Dipeptidyl-peptidase, putative (Tc00.1047053508699.120) in Trypanosoma cruzi

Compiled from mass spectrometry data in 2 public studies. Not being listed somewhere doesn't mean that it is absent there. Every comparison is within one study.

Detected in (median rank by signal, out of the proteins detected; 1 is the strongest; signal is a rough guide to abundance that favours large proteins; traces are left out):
- epimastigotes [rank 230 of 7500 (1 study)]
- trypomastigotes [rank 380 of 3400 (1 study)]
- cultured cells [rank 680 of 1900 (1 study)]